FLNA Filamin-A, Homo sapiens (entries 1 to 268 of 1877)

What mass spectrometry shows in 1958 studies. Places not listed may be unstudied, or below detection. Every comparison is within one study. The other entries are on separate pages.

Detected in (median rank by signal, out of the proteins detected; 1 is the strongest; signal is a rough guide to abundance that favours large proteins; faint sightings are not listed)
* GAMG cells | rank 1 of 7000 (2 studies)
* stem cell-derived cerebral organoids | rank 1 of 5600 (1 study)
* bladder cancer cell lines | rank 1 of 4900 (1 study)
* C-28/I2 cells | rank 1 of 3800 (1 study)
* platelets | rank 1 of 3100 (7 studies, 1 to 40)
* iPSC-derived astrocytes (Homo sapiens with JC polyomavirus) | rank 2 of 7600 (1 study)
* SNU-423 cells | rank 2 of 6600 (1 study)
* tumor | rank 2 of 6200 (1 study)
* ovarian clear cell carcinoma cells | rank 2 of 6100 (1 study)
* SNU-C5 cells (Homo sapiens with Escherichia coli) | rank 3 of 9100 (1 study)
* SNU-C5 cells | rank 3 of 8000 (1 study)
* MCF7 and T47D cells | rank 3 of 7400 (1 study)
* fibroblasts (Homo sapiens with Murine respirovirus) | rank 3 of 7300 (1 study)
* SW1990 cells | rank 3 of 7000 (1 study)
* HFFF-TERT fibroblasts (Homo sapiens with Vaccinia virus) | rank 3 of 6900 (2 studies)
* HFFF-TERT fibroblasts | rank 3 of 6900 (2 studies)
* fibroblasts (Homo sapiens with Human betaherpesvirus 5) | rank 3 of 6900 (1 study)
* mesangial cells | rank 3 of 6800 (1 study)
* A549-hACE2 cells (Homo sapiens with Severe acute respiratory syndrome coronavirus 2) | rank 3 of 6700 (1 study)
* HFFF2 cells | rank 3 of 6700 (1 study)
* BJ-5ta cells | rank 3 of 6400 (1 study)
* SKOV3-IP1 cells | rank 3 of 6300 (1 study)
* SF188 cells | rank 2 of 2800 (1 study)
* MRC-5 cells (Homo sapiens with Simian adenovirus Y25 with Severe acute respiratory syndrome coronavirus 2) | rank 3 of 5900 (1 study)
* HCCLM3 cells | rank 3 of 5800 (1 study)
* astrocytes (Homo sapiens with Severe acute respiratory syndrome coronavirus 2) | rank 3 of 5600 (1 study)
* astrocytes (Homo sapiens with Human immunodeficiency virus 1 with Severe acute respiratory syndrome coronavirus 2) | rank 3 of 5600 (1 study)
* U251 cells | rank 3 of 5400 (3 studies, 1 to 46)
* A549 cells (Homo sapiens with Influenza B virus) | rank 3 of 5300 (1 study)
* kidney tubular epithelial cells | rank 4 of 9200 (1 study)
* HFFF-TERT fibroblasts (Homo sapiens with Human betaherpesvirus 5) | rank 4 of 7000 (2 studies, 2 to 5)
* metastatic tumor | rank 2 of 2100 (1 study)
* SK-N-SH cells (Homo sapiens with Severe acute respiratory syndrome coronavirus 2) | rank 3 of 4600 (1 study)
* AC16 cells (Homo sapiens with Severe acute respiratory syndrome coronavirus 2) | rank 3 of 4400 (1 study)
* dental pulp stem cells | rank 3 of 4400 (1 study)
* HK-2 cells (Homo sapiens with Severe acute respiratory syndrome coronavirus 2) | rank 3 of 4300 (1 study)
* mammary epithelial and breast cancer cell lines | rank 3 of 4300 (1 study)
* 1321N1 cells | rank 5 of 11000 (1 study)
* A549-hACE2 cells | rank 4 of 6700 (1 study)
* fibroblasts (Homo sapiens with human cytomegalovirus) | rank 4 of 6600 (1 study)
* hepatic stellate cells | rank 4 of 6400 (1 study)
* coronary artery smooth muscle cells | rank 3 of 3600 (2 studies, 2 to 4)
* SCC61 cells | rank 3 of 3300 (1 study)
* hepatocyte-like cells | rank 3 of 3300 (1 study)
* HFFF-TERT fibroblasts (Homo sapiens with human cytomegalovirus) | rank 4 of 5800 (1 study)
* low-grade serous ovarian carcinoma cell lines | rank 4 of 5500 (1 study)
* MCF7-TR cells | rank 2 of 1300 (1 study)
* HFF-1 cells (Homo sapiens with Human betaherpesvirus 5) | rank 4 of 5100 (1 study)
* urothelial cells (Homo sapiens with BK polyomavirus) | rank 5 of 7500 (1 study)
* urothelial cells | rank 5 of 7500 (1 study)
* 1BR3-hTERT cells | rank 5 of 7400 (1 study)
* NCH82 cells | rank 3 of 2600 (1 study)
* Hs68 cells | rank 2 of 1200 (1 study)
* blood platelets | rank 3 of 2600 (4 studies, 2 to 4)
* osteosarcoma cells | rank 5 of 7100 (1 study)
* osteoblasts | rank 5 of 7100 (1 study)
* TIG-3 cells | rank 5 of 6700 (1 study)
* OKF6/TERT1 cells | rank 4 of 4100 (1 study)
* A549 cells (Homo sapiens with Simian adenovirus Y25 with Severe acute respiratory syndrome coronavirus 2) | rank 5 of 6400 (1 study)
* lentoid bodies | rank 6 of 8700 (1 study)
* BT-549 cells | rank 5 of 5900 (4 studies, 1 to 54)
* HaCaT cells (Homo sapiens with Human alphaherpesvirus 1) | rank 5 of 5800 (1 study)
* A549 cells (Homo sapiens with Human adenovirus C serotype 5) | rank 5 of 5600 (1 study)
* iPS cells | rank 4 of 3400 (5 studies, 1 to 140)
* renal proximal tubular epithelial cells | rank 6 of 7500 (1 study)
* renal proximal tubular epithelial cells (Homo sapiens with BK polyomavirus) | rank 6 of 7500 (1 study)
* GSC456 glioblastoma stem cells | rank 6 of 7000 (1 study)
* pancreatic neuroendocrine neoplasm | rank 6 of 7000 (1 study)
* colon submucosa/wall | rank 4 of 3000 (1 study)
* HPDE cells | rank 4 of 2500 (1 study)
* MDA-MB-468 cells | rank 6 of 5600 (5 studies, 1 to 31)
* urothelial tumor cells | rank 5 of 3700 (1 study)
* embryoid bodies | rank 7 of 7200 (1 study)
* bone marrow stromal stem cells | rank 5 of 3700 (1 study)
* LM3 cells | rank 6 of 5300 (1 study)
* infrarenal aorta | rank 4 of 2300 (1 study)
* medulla-derived Silk-Ovarioids | rank 2 of 580 (1 study)
* CD4+CCR6+ T cells | rank 6 of 5000 (1 study)
* Hs 578T cells | rank 6 of 5600 (2 studies, 6 to 7)
* SK-N-SH cells | rank 5 of 3300 (1 study)
* skin fibroblasts | rank 6 of 3900 (10 studies, middle half 4 to 22)
* cervical squamous cell carcinoma cells | rank 7 of 6300 (1 study)
* iPSC-derived neural cells | rank 8 of 8300 (1 study)
* spleen | rank 5 of 3200 (1 study)
* umbilical artery | rank 2 of 500 (1 study)
* internal thoracic artery endothelial cells | rank 5 of 3000 (1 study)
* trophectoderm stem cells | rank 5 of 3000 (1 study)
* iPSC-derived retinal pigment epithelium | rank 8 of 7600 (1 study)
* testis | rank 7 of 5700 (1 study)
* bone marrow mesenchymal stromal cells | rank 6 of 4800 (2 studies, 1 to 12)
* retinal pigment epithelium | rank 8 of 7100 (1 study)
* liver sinusoidal endothelial cells | rank 8 of 6800 (1 study)
* thoracic aorta | rank 8 of 6800 (1 study)
* urothelial tumoroids | rank 6 of 3800 (1 study)
* meibomian gland carcinoma cells | rank 6 of 3800 (1 study)
* SGBS preadipocytes | rank 5 of 2600 (1 study)
* pericytes | rank 8 of 6500 (1 study)
* T2 cells | rank 7 of 4700 (1 study)
* Tig120 fibroblasts | rank 6 of 3500 (1 study)
* myoblasts (Homo sapiens with Zika virus) | rank 6 of 3300 (1 study)
* LM2 cells | rank 9 of 7400 (1 study)
* pancreatic tumor | rank 8 of 5100 (4 studies, 4 to 12)
* neuroepithelial stem cells | rank 6 of 3200 (1 study)
* SK-N-SH cells (Homo sapiens with Japanese encephalitis virus) | rank 6 of 3200 (1 study)
* colon mucosa | rank 6 of 3700 (4 studies, 5 to 11)
* memory T cells | rank 8 of 5500 (1 study)
* monocyte-derived dendritic cells | rank 5 of 2100 (1 study)
* foreskin fibroblasts | rank 6 of 3000 (3 studies, 3 to 20)
* H1792 cells | rank 6 of 2900 (1 study)
* endometrial stromal cells | rank 4 of 1300 (1 study)
* D283 Med cells | rank 11 of 9600 (1 study)
* iris | rank 6 of 2800 (1 study)
* iPSC-derived neuronal cells | rank 10 of 7600 (1 study)
* valve interstitial cells | rank 10 of 7600 (1 study)
* A-498 cells | rank 8 of 5300 (2 studies, 6 to 11)
* ERα-CALUX cells | rank 8 of 4700 (1 study)
* A673 cells | rank 9 of 5900 (2 studies, 5 to 13)
* A549 cells (Homo sapiens with Severe acute respiratory syndrome coronavirus 2) | rank 8 of 4100 (4 studies, 6 to 90)
* MRC-5 cells | rank 7 of 3500 (3 studies, 3 to 14)
* NCI-H1568 cells | rank 10 of 7200 (1 study)
* SW1710 cells | rank 6 of 2500 (1 study)
* WI-38 cells | rank 6 of 2500 (1 study)
* SUIT-2.028 cells | rank 5 of 1700 (1 study)
* MDA-MB-231-LM2 cells | rank 9 of 5600 (1 study)
* ovarian carcinoma | rank 8 of 4400 (1 study)
* RPTEC/TERT1 cells | rank 7 of 3300 (2 studies, 4 to 10)
* kidney tubulointerstitium | rank 10 of 6800 (1 study)
* bronchial epithelial cells (Homo sapiens with Severe acute respiratory syndrome-related coronavirus) | rank 9 of 5400 (1 study)
* HFE145 cells | rank 6 of 2400 (1 study)
* bronchial epithelial cells (Homo sapiens with Severe acute respiratory syndrome coronavirus 2) | rank 9 of 5400 (1 study)
* Hep3B2.1-7 cells | rank 10 of 6600 (1 study)
* SK-N-SH cells (Homo sapiens with West Nile virus) | rank 7 of 3200 (1 study)
* cortex-derived Silk-Ovarioids | rank 3 of 580 (1 study)
* LS180 cells | rank 13 of 11000 (1 study)
* fibroblasts | rank 10 of 5700 (6 studies, 2 to 67)
* A549 cells | rank 10 of 6200 (33 studies, middle half 5 to 77)
* SUM159PT cells | rank 10 of 5600 (6 studies, 5 to 220)
* luminal progenitor cells | rank 10 of 5800 (1 study)
* giant cell tumor of bone cells | rank 11 of 7000 (1 study)
* glioma stem cells | rank 11 of 7000 (3 studies, 7 to 75)
* urinary bladder | rank 9 of 4600 (1 study)
* HFFF2 cells (Homo sapiens with Human betaherpesvirus 5) | rank 11 of 6800 (1 study)
* coronary artery | rank 4 of 880 (1 study)
* HCA2 fibroblasts | rank 6 of 2000 (1 study)
* uterosacral ligament | rank 4 of 870 (1 study)
* NCM460 cells | rank 5 of 1300 (1 study)
* HPNE cells | rank 7 of 2600 (2 studies, 5 to 9)
* pancreatic tumor stroma | rank 6 of 1900 (1 study)
* mesenchymal stem cells | rank 10 of 4800 (4 studies, 4 to 18)
* naive pluripotent stem cells | rank 9 of 4300 (1 study)
* left atrium | rank 10 of 5300 (1 study)
* hepatic progenitor cells | rank 8 of 3400 (1 study)
* WM-266-4 cells | rank 7 of 2500 (1 study)
* HFF cells infected with parasites (Toxoplasma gondii with Homo sapiens) | rank 9 of 4000 (1 study)
* H226 cells | rank 8 of 3100 (1 study)
* SK-OV-3 cells | rank 9 of 3900 (5 studies, 2 to 29)
* myoblasts | rank 8 of 2700 (2 studies, 6 to 9)
* HFF-1 cells (Homo sapiens with Monkeypox virus) | rank 8 of 3000 (1 study)
* lung tumor | rank 10 of 4700 (5 studies, 5 to 77)
* oral squamous cell carcinoma tissue | rank 6 of 1700 (1 study)
* pleura | rank 11 of 5500 (1 study)
* SW480 and SW620 cells | rank 9 of 3700 (1 study)
* SCC13 cells | rank 10 of 4400 (1 study)
* JJN-3 cells | rank 14 of 8400 (1 study)
* SeAx cells | rank 9 of 3500 (1 study)
* hTERT RPE-1 cells | rank 13 of 7100 (3 studies, 4 to 32)
* RPE1 cells | rank 8 of 3000 (6 studies, 4 to 30)
* UT-7 cells | rank 12 of 5900 (1 study)
* TEX cells | rank 13 of 6800 (1 study)
* bone marrow mesenchymal stem cells | rank 10 of 4000 (3 studies, 3 to 97)
* DKFZ-BT66 cells | rank 12 of 5700 (1 study)
* iPSC-derived myoblasts | rank 12 of 5700 (1 study)
* regulatory T cells | rank 9 of 3100 (1 study)
* synovial membrane | rank 14 of 7000 (1 study)
* A431/CCKBR cells | rank 10 of 3500 (1 study)
* leukocytes | rank 5 of 880 (1 study)
* occipital artery | rank 11 of 4200 (1 study)
* left atrial appendage | rank 8 of 2200 (1 study)
* Patu-T cells | rank 9 of 2800 (1 study)
* peripheral blood leukemia cells | rank 13 of 5600 (3 studies, 10 to 17)
* colorectal tumor | rank 11 of 4000 (5 studies, 6 to 79)
* Ewing sarcoma xenograft tumors (Homo sapiens with Mus musculus) | rank 13 of 5600 (1 study)
* KYSE-270 cells | rank 16 of 8300 (1 study)
* dermal lymphatic endothelial cells | rank 12 of 4600 (1 study)
* UPMD2 cells | rank 10 of 3200 (1 study)
* bone marrow stromal cells | rank 10 of 2800 (2 studies, 1 to 18)
* myospheres | rank 9 of 2500 (1 study)
* HBLAK cells | rank 9 of 2400 (1 study)
* acute myeloid leukemia cells | rank 12 of 4300 (1 study)
* PL-21 cells | rank 14 of 5700 (1 study)
* pancreatic cancer cell lines | rank 11 of 3500 (1 study)
* pericytes (Homo sapiens with Severe acute respiratory syndrome coronavirus 2) | rank 15 of 6500 (1 study)
* pericytes (Homo sapiens with Human immunodeficiency virus 1 with Severe acute respiratory syndrome coronavirus 2) | rank 15 of 6500 (1 study)
* PC-3 cells | rank 13 of 4900 (10 studies, middle half 5 to 51)
* UM-UC-3 cells | rank 12 of 4100 (2 studies, 5 to 19)
* ABC-1 cells | rank 11 of 3300 (1 study)
* HLE-B3 cells | rank 13 of 4600 (1 study)
* CD34+ hematopoietic stem/progenitor cells | rank 16 of 7000 (1 study)
* HCC38 cells | rank 6 of 960 (1 study)
* U2OS cells | rank 14 of 4800 (20 studies, middle half 10 to 50)
* HUVEC-CS cells | rank 15 of 5900 (1 study)
* A549 cells (Homo sapiens with Influenza A virus) | rank 16 of 7100 (4 studies, 7 to 66)
* BJ fibroblasts | rank 10 of 2500 (1 study)
* MEL202 R625G-DEG cells | rank 18 of 7900 (1 study)
* N/TERT keratinocytes | rank 14 of 4700 (1 study)
* SET-2 cells | rank 16 of 5900 (1 study)
* OECM-1 cells | rank 17 of 6700 (1 study)
* ML-2 cells | rank 16 of 5800 (1 study)
* Caco-2 cells (Homo sapiens with Severe acute respiratory syndrome coronavirus 2) | rank 15 of 5100 (4 studies, 6 to 28)
* A1847 cells | rank 14 of 4400 (1 study)
* podocytes | rank 11 of 2700 (2 studies, 9 to 13)
* femoral artery | rank 13 of 3600 (1 study)
* CD3+ T cells | rank 12 of 3100 (1 study)
* WPMY-1 cells | rank 12 of 3100 (1 study)
* HFE cells | rank 9 of 1700 (1 study)
* paraganglioma | rank 13 of 3500 (1 study)
* HEL92.1.7 cells | rank 17 of 5800 (1 study)
* nasal mucosa | rank 11 of 2400 (2 studies, 8 to 14)
* breast cell lines | rank 11 of 2300 (1 study)
* CHME3 cells | rank 14 of 3800 (1 study)
* 2102Ep cells | rank 13 of 3200 (1 study)
* OCI-AML5 cells | rank 18 of 5900 (1 study)
* DKFZ-BT40 cells | rank 18 of 5600 (1 study)
* LX-2 cells | rank 20 of 7300 (2 studies, 13 to 28)
* monocytes (Homo sapiens with Zika virus) | rank 13 of 2800 (1 study)
* brain microvascular endothelial cells | rank 17 of 4900 (5 studies, 15 to 58)
* H292 cells | rank 10 of 1700 (1 study)
* SD-1 cells | rank 19 of 5700 (1 study)
* BxPC-3 cells | rank 14 of 2800 (4 studies, 3 to 15)
* brown adipocytes | rank 14 of 3100 (1 study)
* pancreatic stellate cells | rank 13 of 2600 (2 studies, 7 to 19)
* embryonic stem cells | rank 22 of 7100 (6 studies, 4 to 290)
* carotid artery | rank 9 of 1200 (2 studies, 2 to 16)
* Mono-Mac-6 cells | rank 20 of 6000 (1 study)
* WM239A cells | rank 22 of 7200 (1 study)
* cerebral thrombus | rank 6 of 530 (1 study)
* temporal artery | rank 17 of 4200 (1 study)
* JSQ-3 cells | rank 15 of 3300 (1 study)
* SQ20B cells | rank 15 of 3200 (1 study)
* CD34+ bone marrow cells | rank 17 of 4100 (1 study)
* ovarian tumor | rank 23 of 7300 (3 studies, 4 to 240)
* peripheral blood AML blasts | rank 20 of 5500 (1 study)
* glomerulus | rank 11 of 1600 (6 studies, 6 to 42)
* SCaBER cells | rank 20 of 5400 (1 study)
* 786-O cells | rank 11 of 1600 (3 studies, 4 to 17)
* PC-3 and PC-3M cells | rank 14 of 2600 (1 study)
* OCI-AML3 cells | rank 18 of 4300 (3 studies, 15 to 400)
* UPMM2 cells | rank 15 of 3000 (1 study)
* PNT1A cells | rank 20 of 5300 (1 study)
* conventional CD4+ T cells | rank 15 of 3000 (1 study)
* PSN1 cells | rank 26 of 8900 (1 study)
* ARPE-19 cells | rank 22 of 6600 (2 studies, 4 to 41)
* ECRF24 cells | rank 16 of 3300 (1 study)
* epithelium overlying fibroblastic foci | rank 14 of 2500 (1 study)
* HBEC3-KT cells | rank 19 of 4600 (1 study)
* GP2d cells | rank 22 of 6200 (1 study)
* dermal microvascular endothelial cells | rank 23 of 6700 (2 studies, 10 to 36)
* LS1034 cells | rank 25 of 7900 (1 study)
* craniopharyngioma | rank 17 of 3600 (1 study)
* iPSC-derived astrocytes | rank 24 of 6800 (4 studies, 8 to 81)
* ileum | rank 17 of 3500 (1 study)
* VM-Cub-1 cells | rank 14 of 2400 (1 study)
* 451Lu cells | rank 18 of 4000 (1 study)
* stem cell-derived cardiomyocyte aggregates | rank 18 of 4000 (1 study)
* mitral valve | rank 12 of 1900 (2 studies, 9 to 16)
* CD4+ T cells | rank 15 of 2700 (5 studies, 7 to 940)
* gingival fibroblasts (Homo sapiens with Human alphaherpesvirus 1) | rank 21 of 5200 (1 study)
* RC-K8 cells | rank 26 of 7800 (1 study)